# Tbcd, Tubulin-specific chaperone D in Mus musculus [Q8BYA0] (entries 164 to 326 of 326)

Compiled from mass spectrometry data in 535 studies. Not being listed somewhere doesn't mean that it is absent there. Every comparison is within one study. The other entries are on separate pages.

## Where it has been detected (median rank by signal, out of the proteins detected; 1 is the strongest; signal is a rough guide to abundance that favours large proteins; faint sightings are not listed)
• brain endothelial cells: rank 2300 of 5500 (3 studies, 1800 to 2600)
• fetal liver HSPCs: rank 1900 of 3800 (1 study)
• BV-2 cells: rank 2700 of 7100 (2 studies, 2500 to 2800)
• cortical cultures: rank 2000 of 4200 (1 study)
• dentate gyrus: rank 2000 of 3800 (2 studies, 1600 to 2400)
• gonadal adipose tissue: rank 2500 of 6400 (1 study)
• preCFU-E bone marrow progenitors: rank 2100 of 4400 (1 study)
• circle of Willis: rank 2000 of 4000 (1 study)
• bone marrow monocytes: rank 2000 of 4100 (1 study)
• prefrontal cortex: rank 2400 of 5600 (4 studies, 1300 to 2500)
• muscle: rank 1900 of 3500 (1 study)
• MEF cells: rank 2300 of 5100 (1 study)
• preMegE bone marrow progenitors: rank 2100 of 4200 (1 study)
• alveolar type 2 cells: rank 2000 of 3700 (1 study)
• alveolar macrophages: rank 2000 of 4000 (1 study)
• spermatogonia: rank 2500 of 5900 (2 studies, 1800 to 3200)
• mast cells: rank 2600 of 6600 (1 study)
• peritoneal exudate cells: rank 2300 of 4700 (1 study)
• immortalized macrophages: rank 2300 of 4900 (1 study)
• stomach: rank 2900 of 7700 (3 studies, 2900 to 3700)
• Hepa 1-6 cells: rank 2900 of 7800 (1 study)
• colon epithelial cells: rank 2500 of 5800 (4 studies, 1800 to 3200)
• skin: rank 2500 of 5500 (2 studies, 1600 to 3400)
• macrophages: rank 2500 of 5500 (2 studies, 2100 to 2900)
• RAW264.7 cells (Mus musculus with Streptococcus suis): rank 1800 of 2800 (1 study)
• neural stem cells: rank 2200 of 4000 (3 studies, 1800 to 2600)
• microglia: rank 2800 of 6700 (6 studies, 820 to 3600)
• Hoxb8-derived macrophages: rank 2500 of 5100 (2 studies, 2000 to 2900)
• large intestine: rank 2900 of 7300 (1 study)
• jejunum: rank 2500 of 5400 (3 studies, 2100 to 3600)
• submandibular gland: rank 2200 of 3900 (1 study)
• sublingual gland: rank 2200 of 3900 (1 study)
• immortalized bone marrow-derived macrophages: rank 2300 of 4400 (5 studies, 1000 to 3700)
• bone marrow-derived dendritic cells: rank 2000 of 3200 (1 study)
• GT1-7 cells: rank 2200 of 3700 (1 study)
• diaphragm: rank 2800 of 6100 (1 study)
• marginal zone B cells: rank 2500 of 4900 (1 study)
• splenic marginal zone B cells: rank 2500 of 4900 (1 study)
• subcutaneous white adipose tissue: rank 2800 of 6100 (3 studies, 1900 to 3000)
• brown adipose tissue: rank 2600 of 5300 (6 studies, 1100 to 3200)
• kidney: rank 2700 of 5800 (19 studies, middle half 2300 to 3200)
• Hoxb8 progenitor cells: rank 2500 of 4800 (1 study)
• blood basophils: rank 2200 of 3700 (1 study)
• cultured hippocampal neurons: rank 2400 of 4400 (1 study)
• muscle stem cells: rank 2800 of 5900 (2 studies, 2300 to 3400)
• brainstem: rank 2600 of 5000 (2 studies, 2200 to 3000)
• synovial fluid cells: rank 2100 of 3100 (1 study)
• cerebellum: rank 3000 of 6300 (6 studies, 2000 to 3400)
• spleen T cells: rank 2200 of 3300 (1 study)
• cecum: rank 2400 of 4200 (1 study)
• heart left ventricle: rank 2500 of 4200 (3 studies, 1600 to 3000)
• CLU177 cells: rank 2500 of 4100 (1 study)
• retina: rank 3000 of 6100 (5 studies, 1200 to 3000)
• pluripotent stem cells: rank 3200 of 7000 (1 study)
• quadriceps muscle: rank 2600 of 4700 (2 studies, 2300 to 3000)
• mixed forebrain culture: rank 2200 of 3300 (1 study)
• hematopoietic progenitor cells: rank 3200 of 6600 (1 study)
• back skin: rank 2400 of 3600 (1 study)
• small intestine: rank 3000 of 6000 (2 studies, 2800 to 3200)
• nucleus accumbens: rank 2900 of 5400 (1 study)
• CGR8 cells: rank 3100 of 6000 (1 study)
• intestinal epithelial cells: rank 3400 of 7300 (1 study)
• cortico-hippocampal neurons: rank 2500 of 3800 (1 study)
• aorta: rank 2700 of 4600 (2 studies, 2400 to 3100)
• blood myeloid cells: rank 3100 of 6000 (1 study)
• liver: rank 3000 of 5700 (45 studies, middle half 2300 to 3600)
• glomerular endothelial cells: rank 2600 of 4000 (1 study)
• thoracic aorta: rank 3600 of 7900 (1 study)
• pelvis: rank 3200 of 6100 (1 study)
• forearm bone: rank 3300 of 6400 (1 study)
• frontal cortex: rank 3000 of 5400 (2 studies, 2200 to 3800)
• KP-1 cells: rank 2500 of 3600 (1 study)
• femur: rank 3200 of 6200 (1 study)
• intestine: rank 3600 of 7600 (3 studies, 1800 to 4700)
• astrocytes: rank 3500 of 6800 (2 studies, 2800 to 4200)
• kidney tubules: rank 3300 of 6100 (2 studies, 2800 to 3800)
• neural retina: rank 3400 of 6200 (2 studies, 2500 to 4200)
• peritoneal macrophages: rank 3500 of 6800 (1 study)
• round spermatids: rank 3400 of 6100 (2 studies, 3100 to 3600)
• calvaria: rank 2900 of 4600 (1 study)
• soleus muscle: rank 3100 of 5000 (2 studies, 2600 to 3600)
• C2C12 myotubes: rank 3200 of 5400 (2 studies, 2300 to 4200)
• small cell lung cancer cells: rank 3400 of 5700 (1 study)
• pancreatic cancer organoids: rank 3200 of 5100 (1 study)
• adipose tissue: rank 3700 of 6500 (1 study)
• kidney medullary cells: rank 2900 of 4200 (1 study)
• skeletal muscle: rank 3100 of 4600 (5 studies, 1100 to 5400)
• heart: rank 3400 of 5500 (9 studies, middle half 2100 to 3700)
• BMA3.1A7 cells: rank 3400 of 5500 (1 study)
• lung adenocarcinoma cells: rank 3400 of 5500 (1 study)
• splenic red pulp macrophages: rank 3800 of 6400 (1 study)
• forebrain excitatory neurons: rank 3200 of 4700 (1 study)
• J774A.1 cells: rank 3900 of 5900 (1 study)
• spermatocytes: rank 4500 of 7000 (1 study)
• colon epithelium (Mus musculus with Citrobacter rodentium): rank 4400 of 6300 (1 study)

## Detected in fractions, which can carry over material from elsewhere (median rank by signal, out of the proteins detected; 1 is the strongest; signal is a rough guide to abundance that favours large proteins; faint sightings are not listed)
• hippocampus, synaptic membranes: rank 610 of 2900 (1 study)
• embryonic fibroblasts, cytoplasm: rank 510 of 2000 (1 study)
• primary myoblasts, cytoplasm: rank 770 of 3800 (1 study)
• prefrontal cortex, synaptic membranes: rank 690 of 3100 (1 study)
• pancreatic cancer cells, culture medium: rank 690 of 2800 (1 study)
• hepatic stellate cells, cytosol: rank 800 of 3100 (1 study)
• embryonic stem cells, nucleus: rank 940 of 4200 (1 study)
• mesothelial cells, cytosol: rank 980 of 4200 (1 study)
• C2C12 cells, cytoplasm: rank 1300 of 6900 (1 study)
• bone marrow, cytoplasm: rank 1500 of 7300 (1 study)
• hippocampus, cytosol: rank 1500 of 7800 (1 study)
• stem cells, chromatin: rank 1200 of 4300 (1 study)
• cortical neuron neurites, neurites: rank 1200 of 4500 (1 study)
• gastrocnemius muscle, soluble fraction: rank 1200 of 4300 (1 study)
• small intestinal epithelial cells, cytosol: rank 1300 of 4900 (1 study)
• MH-S cells, extracellular vesicles: rank 1300 of 4300 (1 study)
• cerebral cortex, cytosol: rank 1800 of 8200 (1 study)
• cerebral cortex, synaptoneurosomes: rank 1900 of 8600 (1 study)

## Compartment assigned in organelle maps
• actin-binding proteins: cortical neurons, primary neurons
• cytosol: E14TG2a cells
• cytoplasm: liver

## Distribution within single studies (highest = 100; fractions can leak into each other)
• brain 100, kidney 84, liver 56
• thymus 100, spleen 83, kidney 21
• 8-cell embryo 100, MII oocytes 88, 4-cell embryo 85, late 2-cell embryo 80, down to blastocyst 40
• cultured microglia 100, BV-2 cells 88, microglia 44
• lung 100, bone marrow 89, spleen 85, gonadal adipose tissue 78, down to liver 26
• sciatic nerve 100, dorsal spinal cord 92, dorsal root ganglion 57, paw skin 35
• fractions of neural stem cells: cytosol 100, whole 46, nucleus 7
• fractions of 4T1 cells: large extracellular vesicles 100, small extracellular vesicles 93, blebbisomes 83, 2800 g pellet 60, down to motile vesicles 36

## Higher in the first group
• trametinib plus nintedanib (3 days) vs untreated [secreted proteins in concentrated culture supernatant of mouse 9091 pancreatic cancer cells]: 2.2-fold (n=3)
• LPS + IL-4 stimulation vs naive [primary B cells from mouse lymph nodes, activated in culture]: 2.9-fold (n=3)
• anti-IgM + anti-CD40 + IL-4 (40 h) vs naive [B cells purified from lymph nodes of adult C57BL/6 mice]: 1.6-fold (n=3)
• anti-IgM + IL-4 (40 h) vs naive [B cells purified from lymph nodes of adult C57BL/6 mice]: 1.6-fold (n=3)
• FOXO inhibitor vs none, both with L-carnitine under mTOR inhibitor for 5 days [single pre-implantation mouse embryos]: 1.6-fold (n=5)
• day 3 vs day 0 of reprogramming, CYLD-deficient [mouse embryonic fibroblasts and early iPSC colonies during reprogramming with Yamanaka factors]: 1.8-fold (n=3)
• heterozygous Chchd10 mutant knock-in vs wild type [heart tissue of mice]: 1.4-fold (n=4)
• unilateral ureteral obstruction vs sham operation [kidney of adult mice]: 1.7-fold (n=5)
• postnatal day 1 vs embryonic day 15.5, wild type [whole lenses of postnatal day 1 C57BL/6J mice vs whole lenses of embryonic day 15.5 C57BL/6J mice]: 1.3-fold (n=3)
• liver-specific Lonp1 knockout vs wild type [liver of mice]: 1.6-fold (n=3)
• hepatocyte-specific Atg7 knockout vs control [cytoplasmic fraction of livers from 3-month-old C57BL/6 mice]: 2.8-fold
• hepatocyte Atg7 knockout with p62 S351A vs control [cytoplasmic fraction of livers from 3-month-old C57BL/6 mice]: 2.4-fold
• old (24 months) vs young (3 months) [whole lung of C57BL/6 mice]: quantified only in old (n=4)
• 32 °C vs 37 °C, both in 350 mOsm/l medium [quiescent primary lung fibroblasts from mice, grown to confluence in culture]: 1.3-fold (n=2)
• monocytic MDSC vs TAM [purified monocytic myeloid-derived suppressor cells differentiated ex vivo from bone marrow of C57BL/6 mice vs ex vivo differentiated bone marrow-derived myeloid cells of C57BL/6 mice cultured in B16F0-MCSF conditioned medium]: 6.9-fold (n=3)

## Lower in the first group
• blastocyst vs full-grown oocyte [blastocysts from C57BL/6J female x PWK/PhJ male mice, cultured in vitro from 8-cell embryos vs full-grown oocytes of C57BL/6J female mice]: 16-fold (n=2)
• 4 weeks vs 1 week of age [brain of C57BL/6J mice]: 1.6-fold (n=9)
• Acly shRNA knockdown vs control [mouse C3H10T1/2 cells]: 1.9-fold (n=3)
• CD3/CD28 activation for 48 h vs non-stimulated, empty vector [primary CD4+ T cells from mice transduced with an empty vector]: 1.5-fold (n=4)
• DSS colitis day 80 vs healthy [decellularized extracellular matrix of colon from mice]: 3.7-fold (n=5)
• wild-type C. rodentium-attached cells (6 dpi) vs uninfected [EpCAM+ colonic epithelial cells sorted from distal colon of C57BL/6 mice]: 1.4-fold (n=3)
• CRM12 C. rodentium-attached cells (6 dpi) vs uninfected [EpCAM+ colonic epithelial cells sorted from distal colon of C57BL/6 mice]: 1.7-fold (n=3)
• CYLD-deficient vs wild-type, day 4 of reprogramming [mouse embryonic fibroblasts and early iPSC colonies during reprogramming with Yamanaka factors]: 1.5-fold (n=3)
• Sindbis-eGFP vector (72 h) vs PBS injection [organotypic hippocampal slice cultures from C57BL/6 mouse pups]: 2.5-fold (n=6)
• day 4 neutrophils vs day 0 progenitors, control cells [neutrophils differentiated from mouse Hoxb8 cells for 4 days vs mouse Hoxb8 cell-derived progenitors, before differentiation]: 1.6-fold (n=3)
• p62 T352A knock-in vs p62 wild type, both with hepatocyte Atg7 knockout [cytoplasmic fraction of livers from 3-month-old C57BL/6 mice]: 2.2-fold
• smooth muscle-specific LRP1 knockout vs wild type [superior mesenteric artery of 14-week-old mice]: quantified only in wild type (n=4)

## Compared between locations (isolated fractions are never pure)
• MoVes vs small EVs [extracellular vesicles from mouse 4T1 breast cancer cells]: 2.3-fold lower (n=3)
• MoVes vs large EVs [extracellular vesicles from mouse 4T1 breast cancer cells]: 3.2-fold lower (n=3)
• cerebellum vs hippocampus, males [Mus musculus synaptic membranes]: 2.9-fold lower (n=4)
• dorsal spinal cord vs dorsal root ganglia [Mus musculus]: 1.6-fold higher (n=6)
• liver vs brain [Mus musculus]: 1.8-fold lower (n=2)
• liver vs brain [Mus musculus]: 1.4-fold lower (n=2)
• nucleus vs whole cell input [mouse neural stem cells]: 6.3-fold lower (n=4)
• nucleus vs cytosol [mouse neural stem cells]: 14-fold lower (n=4)
• sorted mast cells vs total peritoneal exudate cells [Mus musculus]: 1.8-fold higher (n=6)
• exosomes vs parental cell lysate [Mus musculus T-cell blasts]: 1.8-fold lower (n=3)
• exosomes vs parental cell lysate [Mus musculus T-cell blasts]: 1.7-fold lower (n=3)

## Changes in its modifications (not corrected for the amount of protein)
• S10 phosphorylation (Q8BYA0): day 3 vs day 1 after plating, Erk1 R84S [mouse NIH3T3 cell clones stably expressing human Erk1]: 2.3-fold higher (n=3)